**PC 54:6**

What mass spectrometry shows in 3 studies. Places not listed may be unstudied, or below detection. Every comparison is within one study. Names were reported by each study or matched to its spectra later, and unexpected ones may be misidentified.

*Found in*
- HEK293T cells (Homo sapiens); 1 study
- MIA PaCa-2 cells (Homo sapiens); 1 study
- brain (Mus musculus); 1 study
- eye (Mus musculus); 1 study